**Protein changes in mouse back skin with imiquimod-induced psoriasis-like dermatitis (1 to 188 of 1133)**

Mouse back skin treated for a week with imiquimod cream, with vehicle gel added from day 3, is compared with skin that received vehicle gel alone. Imiquimod activates TLR7/8 on immune cells and sets off an IL-23/IL-17 inflammatory cascade. The result resembles psoriasis, with epidermal thickening and neutrophil infiltration.

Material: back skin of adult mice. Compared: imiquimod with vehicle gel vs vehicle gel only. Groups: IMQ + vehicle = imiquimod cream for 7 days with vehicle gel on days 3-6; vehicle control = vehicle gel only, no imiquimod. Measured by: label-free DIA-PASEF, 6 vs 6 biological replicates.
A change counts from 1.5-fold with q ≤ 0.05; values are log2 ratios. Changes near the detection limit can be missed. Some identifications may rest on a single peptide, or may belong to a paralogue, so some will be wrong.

Of 7147 proteins tested, 625 were higher and 508 lower in “IMQ + vehicle” than in “vehicle control”.

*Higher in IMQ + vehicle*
S100a9 (Protein S100-A9): +6.9, 6/6 agree, q=1e-09; Ngp (Neutrophilic granule protein): +6.5, 6/6 agree, q=2e-09; Chil3 (Chitinase-like protein 3): +6.2, 6/6 agree, q=8e-08; Krt6b (Keratin, type II cytoskeletal 6B): +6.2, 6/6 agree, q=1e-09; Ctsg (Cathepsin G): +5.3, 6/6 agree, q=2e-07; Ltf (Lactotransferrin): +5.2, 6/6 agree, q=3e-09; Mpo (Myeloperoxidase): +5.0, 6/6 agree, q=4e-09; S100a8 (Protein S100-A8): +4.9, 6/6 agree, q=5e-07.
Krt16 (Keratin, type I cytoskeletal 16): +4.9, 6/6 agree, q=1e-09; Lcn2 (Neutrophil gelatinase-associated lipocalin): +4.9, 6/6 agree, q=0.0002; Ighg/Ighg2a (Ig gamma-2A chain C region, A allele): +4.9, 6/6 agree, q=4e-10; Retnlg (Resistin-like gamma): +4.7, 6/6 agree, q=7e-07; Il36a (Interleukin-36 alpha): +4.7, 6/6 agree, q=1e-07; P01671 (Ig kappa chain V-III region PC 7175): +4.4, 6/6 agree, q=4e-09; Orm2 (Alpha-1-acid glycoprotein 2): +4.4, 6/6 agree, q=7e-09; Stfa3 (Stefin-3): +4.1, 6/6 agree, q=2e-08.
Rptn (Repetin): +4.1, 6/6 agree, q=4e-08; Hp (Haptoglobin): +4.0, 6/6 agree, q=4e-08; Uox (Uricase): +3.9, 6/6 agree, q=0.0002; Chi3l1 (Chitinase-3-like protein 1): +3.8, 6/6 agree, q=1e-07; Stfa2 (Stefin-2): +3.7, 6/6 agree, q=2e-06; P04945 (Ig kappa chain V-VI region NQ2-6.1): +3.7, 6/6 agree, q=1e-05; Stfa1 (Stefin-1): +3.7, 6/6 agree, q=2e-07; Igkv6-17 (Immunoglobulin kappa chain variable 6-17): +3.6, 6/6 agree, q=4e-09.
Krt6a (Keratin, type II cytoskeletal 6A): +3.5, 6/6 agree, q=3e-10; Igkc (Immunoglobulin kappa constant): +3.2, 6/6 agree, q=2e-09; Alox8 (Polyunsaturated fatty acid lipoxygenase ALOX8): +3.2, 6/6 agree, q=1e-07; Sprr1b (Cornifin-B): +3.2, 6/6 agree, q=5e-07; Gca (Grancalcin): +3.1, 6/6 agree, q=9e-06; Ighg2b (Immunoglobulin heavy constant gamma 2B): +3.0, 6/6 agree, q=6e-09; Lyz2 (Lysozyme C-2): +2.9, 6/6 agree, q=5e-09; P06330 (Ig heavy chain V region AC38 205.12): +2.9, 6/6 agree, q=2e-06.
P18526 (Ig heavy chain V region 345): +2.9, 6/6 agree, q=1e-06; Rac2 (Ras-related C3 botulinum toxin substrate 2): +2.8, 6/6 agree, q=4e-08; Itgb2 (Integrin beta-2): +2.8, 6/6 agree, q=8e-09; Prss27 (Serine protease 27): +2.8, 6/6 agree, q=2e-08; Fpr2 (Formyl peptide receptor 2): +2.8, 6/6 agree, q=1e-06; Itgam (Integrin alpha-M): +2.7, 6/6 agree, q=8e-09; P01636 (Ig kappa chain V-V region MOPC 149): +2.7, 6/6 agree, q=3e-05; Slc2a3 (Solute carrier family 2, facilitated glucose transporter member 3): +2.7, 6/6 agree, q=1e-05.
P18525 (Ig heavy chain V region 5-84): +2.7, 6/6 agree, q=2e-05; Il36g (Interleukin-36 gamma): +2.7, 6/6 agree, q=4e-08; Slc7a11 (Cystine/glutamate transporter): +2.6, 6/6 agree, q=2e-06; Siglec12 (Sialic acid-binding Ig-like lectin 12): +2.6, 6/6 agree, q=0.0002; Tgm3 (Protein-glutamine gamma-glutamyltransferase E): +2.6, 6/6 agree, q=2e-09; Pla2g4b (Cytosolic phospholipase A2 beta): +2.6, 6/6 agree, q=2e-08; Ncf4 (Neutrophil cytosol factor 4): +2.6, 6/6 agree, q=8e-09; Csta (Cystatin-A): +2.6, 6/6 agree, q=6e-08.
Glrx (Glutaredoxin-1): +2.6, 6/6 agree, q=8e-09; Gk (Glycerol kinase): +2.6, 6/6 agree, q=3e-10; Skap2 (Src kinase-associated phosphoprotein 2): +2.5, 6/6 agree, q=4e-09; Hck (Tyrosine-protein kinase HCK): +2.5, 6/6 agree, q=5e-08; Sdr9c7 (Short-chain dehydrogenase/reductase family 9C member 7): +2.5, 6/6 agree, q=2e-07; P01801 (Ig heavy chain V-III region J606): +2.5, 6/6 agree, q=4e-07; P01644 (Ig kappa chain V-V region HP R16.7): +2.5, 6/6 agree, q=1e-05; Urah (5-hydroxyisourate hydrolase): +2.4, 6/6 agree, q=5e-08.
P01680 (Ig kappa chain V-IV region S107B): +2.4, 6/6 agree, q=4e-07; P01804 (Ig heavy chain V-III region HPC76): +2.4, 6/6 agree, q=4e-06; Trex2 (Three prime repair exonuclease 2): +2.4, 6/6 agree, q=4e-09; Cyba (Cytochrome b-245 light chain): +2.3, 6/6 agree, q=4e-08; Pla2g4e (Cytosolic phospholipase A2 epsilon): +2.3, 6/6 agree, q=9e-10; Igkv5-48 (Immunoglobulin kappa variable 5-48): +2.3, 6/6 agree, q=5e-05.

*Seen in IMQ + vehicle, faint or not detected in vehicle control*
Defb3 (Beta-defensin 3): 6/6 replicates; Camp (Cathelicidin antimicrobial peptide): 6/6 replicates; Prtn3 (Myeloblastin): 6/6 replicates; Phf21a (PHD finger protein 21A): 6/6 replicates; P01660 (Ig kappa chain V-III region PC 3741/TEPC 111): 6/6 replicates; Slpi (Antileukoproteinase): 6/6 replicates; P01638 (Ig kappa chain V-V region L6): 6/6 replicates; Cxcl13 (C-X-C motif chemokine 13): 6/6 replicates.
Mcpt8 (Mast cell protease 8): 6/6 replicates; Sprr2f (Small proline-rich protein 2F): 6/6 replicates; Fpr1 (fMet-Leu-Phe receptor): 6/6 replicates; Klk14 (Kallikrein-14): 6/6 replicates; Saa3 (Serum amyloid A-3 protein): 6/6 replicates; Bcl2l15 (Bcl-2-like protein 15): 6/6 replicates; Mcemp1 (Mast cell-expressed membrane protein 1): 6/6 replicates; P01745 (Ig heavy chain V region MPC 11): 6/6 replicates.
Slfn1 (Schlafen family member 1): 6/6 replicates; Pglyrp4 (Peptidoglycan recognition protein 4): 6/6 replicates; Gsdmc2 (Gasdermin-C2): 6/6 replicates; P01643 (Ig kappa chain V-V region MOPC 173): 6/6 replicates; Parvg (Gamma-parvin): 6/6 replicates; Sprr2h (Small proline-rich protein 2H): 6/6 replicates; Igkv9-120 (Immunoglobulin kappa chain variable 9-120): 5/6 replicates; Ptgs2 (Prostaglandin G/H synthase 2): 6/6 replicates.
Milr1 (Allergin-1): 6/6 replicates; F9 (Coagulation factor IX): 6/6 replicates; Il1b (Interleukin-1 beta): 6/6 replicates; Plpp4 (Phospholipid phosphatase 4): 5/6 replicates; Lipn (Lipase member N): 6/6 replicates; Tmprss11g (Transmembrane protease serine 11G): 6/6 replicates; Slc6a14 (Sodium- and chloride-dependent neutral and basic amino acid transporter B(0+)): 6/6 replicates; Arln (Sarcoplasmic/endoplasmic reticulum calcium ATPase regulator ARLN): 6/6 replicates.
C3ar1 (C3a anaphylatoxin chemotactic receptor): 6/6 replicates; Scgb2b2 (Secretoglobin family 2B member 2): 5/6 replicates; P01759 (Ig heavy chain V region BCL1): 6/6 replicates; Bcl3 (B-cell lymphoma 3 protein homolog): 6/6 replicates; Fam83a (Protein FAM83A): 5/6 replicates; Clec12a (C-type lectin domain family 12 member A): 5/6 replicates; Ehf (ETS homologous factor): 6/6 replicates; Ighv1-62-3/Ighv1-72 (Ig heavy chain V region 1-62-3): 5/6 replicates.

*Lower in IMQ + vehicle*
Krt25 (Keratin, type I cytoskeletal 25): -7.6, 3/3 agree, q=2e-09; Krt33a (Keratin, type I cuticular Ha3-I): -6.4, 5/5 agree, q=1e-06; Krt71 (Keratin, type II cytoskeletal 71): -6.1, 6/6 agree, q=2e-08; Krt81 (Keratin, type II cuticular Hb1): -5.9, 4/4 agree, q=5e-06; Krtap6-5 (Keratin-associated protein 6-5): -5.0, 6/6 agree, q=9e-05; Krt28 (Keratin, type I cytoskeletal 28): -4.7, 3/3 agree, q=7e-06; Krt77 (Keratin, type II cytoskeletal 1b): -4.0, 6/6 agree, q=6e-08; Crym (Ketimine reductase mu-crystallin): -4.0, 6/6 agree, q=2e-09; Vsig8 (V-set and immunoglobulin domain-containing protein 8): -3.9, 2/2 agree, q=7e-05; Krt75 (Keratin, type II cytoskeletal 75): -3.8, 6/6 agree, q=5e-08; Krt73 (Keratin, type II cytoskeletal 73): -3.6, 6/6 agree, q=1e-06; Fbp1 (Fructose-1,6-bisphosphatase 1): -3.4, 4/4 agree, q=0.0002; Capn12 (Calpain-12): -3.3, 2/2 agree, q=0.0006; Lrrc15 (Leucine-rich repeat-containing protein 15): -3.2, 5/5 agree, q=7e-09; Sprr4 (Small proline-rich protein 4): -3.2, 5/5 agree, q=1e-05; Sec14l4 (SEC14-like protein 4): -2.7, 6/6 agree, q=5e-08; Tmem164 (Transmembrane protein 164): -2.6, 5/5 agree, q=0.0003; Krt26 (Keratin, type I cytoskeletal 26): -2.5, 4/4 agree, q=2e-05; Pmel (Melanocyte protein PMEL): -2.5, 6/6 agree, q=0.0004; Padi3 (Protein-arginine deiminase type-3): -2.5, 6/6 agree, q=7e-07; Sardh (Sarcosine dehydrogenase, mitochondrial): -2.5, 6/6 agree, q=2e-08; Xpc (DNA repair protein complementing XP-C cells homolog): -2.4, 2/2 agree, q=0.03; Tchhl1 (Trichohyalin-like protein 1): -2.4, 2/2 agree, q=0.0001; Flg2 (Filaggrin-2): -2.2, 6/6 agree, q=2e-06; Pdcd4 (Programmed cell death protein 4): -2.2, 6/6 agree, q=4e-09; Dct (L-dopachrome tautomerase): -2.2, 4/4 agree, q=5e-06; Far2 (Fatty acyl-CoA reductase 2): -2.2, 6/6 agree, q=2e-06; Ccl27 (C-C motif chemokine 27): -2.2, 4/4 agree, q=0.0001; Alox12e (Polyunsaturated fatty acid (12S)/(13S)-lipoxygenase, epidermal-type): -2.2, 6/6 agree, q=3e-05; Fads2 (Acyl-CoA 6-desaturase): -2.1, 4/4 agree, q=3e-06.
Ca6 (Carbonic anhydrase 6): -2.1, 5/5 agree, q=0.001; Hsd3b6 (3 beta-hydroxysteroid dehydrogenase/Delta 5-->4-isomerase type 6): -2.1, 6/6 agree, q=5e-05; Mup18/Mup6/Mup11 (Major urinary protein 18): -2.0, 6/6 agree, q=0.0003; Epb41l4b (Band 4.1-like protein 4B): -2.0, 3/3 agree, q=0.01; Mppe1 (Metallophosphoesterase 1): -2.0, 3/3 agree, q=0.01; Krt15 (Keratin, type I cytoskeletal 15): -2.0, 6/6 agree, q=6e-07; Elovl6 (Very long chain fatty acid elongase 6): -2.0, 5/5 agree, q=3e-06; Awat2 (Acyl-CoA wax alcohol acyltransferase 2): -1.9, 4/4 agree, q=4e-05; Npr3 (Atrial natriuretic peptide receptor 3): -1.9, 3/3 agree, q=0.03; Dgat2l6 (Diacylglycerol O-acyltransferase 2-like protein 6): -1.8, 3/3 agree, q=0.02; Efnb2 (Ephrin-B2): -1.8, 3/3 agree, q=0.002; Pinlyp (phospholipase A2 inhibitor and Ly6/PLAUR domain-containing protein): -1.8, 6/6 agree, q=3e-06; Cyp17a1 (Steroid 17-alpha-hydroxylase/17,20 lyase): -1.8, 6/6 agree, q=0.0002; Alcam (CD166 antigen): -1.8, 6/6 agree, q=7e-09; Padi1 (Protein-arginine deiminase type-1): -1.8, 5/5 agree, q=0.0001; Cpm (Carboxypeptidase M): -1.8, 6/6 agree, q=1e-06; Cers4 (Ceramide synthase 4): -1.8, 6/6 agree, q=7e-06; Sfrp1 (Secreted frizzled-related protein 1): -1.8, 5/5 agree, q=0.0001; Sdr16c6 (Short-chain dehydrogenase/reductase family 16C member 6): -1.8, 6/6 agree, q=2e-07; Awat1 (Acyl-CoA wax alcohol acyltransferase 1): -1.8, 5/5 agree, q=1e-05; Fgd4 (FYVE, RhoGEF and PH domain-containing protein 4): -1.7, 3/3 agree, q=0.04; Gk5 (Glycerol kinase 5): -1.7, 5/5 agree, q=1e-05; Krt85 (Keratin, type II cuticular Hb5): -1.7, 6/6 agree, q=0.0004; Gata3 (Trans-acting T-cell-specific transcription factor GATA-3): -1.7, 4/4 agree, q=0.007; Fads3 (Fatty acid desaturase 3): -1.7, 5/5 agree, q=9e-06; Fa2h (Fatty acid 2-hydroxylase): -1.7, 6/6 agree, q=7e-06; Lap3 (Cytosol aminopeptidase): -1.6, 6/6 agree, q=6e-08; Myh14 (Myosin-14): -1.6, 6/6 agree, q=2e-08; Alpl (Alkaline phosphatase, tissue-nonspecific isozyme): -1.6, 6/6 agree, q=9e-06; Tlk1 (Serine/threonine-protein kinase tousled-like 1): -1.6, 6/6 agree, q=0.004.
Vangl2 (Vang-like protein 2): -1.6, 6/6 agree, q=2e-05; Slc7a8 (Large neutral amino acids transporter small subunit 2): -1.6, 6/6 agree, q=0.001.

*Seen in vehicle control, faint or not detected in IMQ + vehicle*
Map3k10 (Mitogen-activated protein kinase kinase kinase 10): 6/6 replicates; Krt33b (Keratin, type I cuticular Ha3-II): 6/6 replicates; Krtap14 (Keratin-associated protein 14): 5/6 replicates; Krt31 (Keratin, type I cuticular Ha1): 6/6 replicates; Krtap9-3 (Keratin-associated protein 9-3): 5/6 replicates; Calhm4 (Calcium homeostasis modulator protein 4): 6/6 replicates; Krt34 (Keratin, type I cuticular Ha4): 6/6 replicates; Gnmt (Glycine N-methyltransferase): 6/6 replicates; S100a3 (Protein S100-A3): 6/6 replicates; Mt4 (Metallothionein-4): 5/6 replicates; Krt32 (Keratin, type I cuticular Ha2): 6/6 replicates; Krtap12-1 (Keratin-associated protein 12-1): 5/6 replicates; Krtap16-1 (Keratin-associated protein 16-1): 6/6 replicates; Dapl1 (Death-associated protein-like 1): 6/6 replicates; Mefv (Pyrin): 6/6 replicates; Ggt1 (Glutathione hydrolase 1 proenzyme): 6/6 replicates; Hapln3 (Hyaluronan and proteoglycan link protein 3): 6/6 replicates; Krtap3-1/Krtap3-2 (Keratin-associated protein 3-1): 5/6 replicates; Ly6g6d (Lymphocyte antigen 6 complex locus protein G6d): 5/6 replicates; Lyg2 (Lysozyme g-like protein 2): 6/6 replicates; Slc6a19 (Sodium-dependent neutral amino acid transporter B(0)AT1): 5/6 replicates; Krt40 (Keratin, type I cytoskeletal 40): 6/6 replicates.
Sostdc1 (Sclerostin domain-containing protein 1): 5/6 replicates; Q80X32 (UPF0461 protein C5orf24 homolog): 5/6 replicates.

Neutrophil proteins (S100a8/a9, Ngp, Ltf, Mpo, cathepsin G, Camp, Prtn3) rise strongly, together with stress keratins Krt6 and Krt16 and the psoriasis cytokine Il36a. Immunoglobulins and acute-phase proteins such as haptoglobin and Saa3 also rise, consistent with plasma and immune-cell influx. Hair keratins and keratin-associated proteins fall sharply; this may partly reflect altered hair-cycle stage, so these changes describe whole-skin composition rather than changes within one cell type.